# Metabolites in mouse colon after saline infusion without irradiation (positive-mode LC-MS)

Mice were given repeated intravenous infusions of saline as the control for an iron-overload model and were not irradiated. Their colons were collected, and polar metabolites were extracted in methanol, acetonitrile and water and measured by reversed-phase LC-MS in positive ion mode.

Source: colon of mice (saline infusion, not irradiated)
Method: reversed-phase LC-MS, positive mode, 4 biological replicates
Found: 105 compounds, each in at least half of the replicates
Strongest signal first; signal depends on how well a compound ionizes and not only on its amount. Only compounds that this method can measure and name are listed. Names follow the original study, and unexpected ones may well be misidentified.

1. Creatine
2. Leucine
3. Valine
4. Proline
5. Glutathione
6. Carnitine
7. CAR 2:0
8. Alanine
9. Nicotinamide
10. Hypoxanthine
11. Glutamic acid
12. Taurine
13. Methionine
14. Glutamine
15. 5-Oxoproline
16. Tyrosine
17. Acetylcholine
18. AMP
19. Tryptophan
20. Threonine
21. Xanthine
22. Glycine
23. Adenosine
24. Lysine
25. Aspartic acid
26. Histidine
27. Dimethylglycine
28. CAR 3:0
29. Phenylalanine
30. Serine
31. Arginine
32. 5-Hydroxyisouric acid
33. Creatinine
34. Serotonin
35. CAR 4:0
36. Cysteine
37. Glutathione disulfide
38. Asparagine
39. Adenine
40. Hypotaurine
41. Citrulline
42. Guanidoacetic acid
43. CAR 5:0
44. N-Acetylornithine
45. Guanine
46. gamma-Oxalocrotonic acid
47. CAR 16:0
48. Phosphoethanolamine
49. ADMA
50. Inosine
51. Phosphocreatine
52. Guanosine
53. CAR 6:0
54. gamma-Glutamylcysteine
55. CAR 18:2
56. Cysteinylglycine
57. Ornithine
58. Phosphoserine
59. 5'-Methylthioadenosine
60. Nicotinic acid
61. Glycerophosphoethanolamine
62. gamma-Glutamylalanine
63. Methylmalonylcarnitine
64. IMP
65. Spermidine
66. Glucosamine 1-phosphate
67. CAR 12:0
68. CAR 16:0;OH
69. Cytosine
70. CAR 8:0
71. CAR 8:0;OH
72. Argininosuccinic acid
73. gamma-Glutamyl-gamma-aminobutyric acid
74. NAD+
75. Indole
76. CAR 14:0;OH
77. CAR 16:2
78. Indoxyl
79. S-Adenosylhomocysteine
80. CAR 10:0
81. Sphingosine
82. S-Adenosylmethionine
83. Pantetheine 4'-phosphate
84. CAR 12:0;OH
85. CAR 10:0;OH
86. Carnosine
87. Cystine
88. Pantetheine
89. CAR 3:0;DC
90. CAR 5:0;OH
91. CAR 6:0;OH
92. Kynurenic acid
93. Methylglutarylcarnitine
94. Allantoic acid
95. CAR 8:1
96. Pyridoxal
97. Spermine
98. Putrescine
99. Kynurenine
100. FMN
101. gamma-Glutamylputrescine
102. CAR 3:0;OH
103. CAR 11:0;OH
104. dAMP
105. N-Acetylcitrulline — detected in 3 of 4

Creatine leads the list, followed by branched-chain amino acids, proline, glutathione, carnitine and acetylcarnitine (CAR 2:0), which is typical of metabolically active gut tissue. Whole colon may carry some luminal material, so microbe-derived compounds such as indole and indoxyl can reflect gut contents as well as host tissue.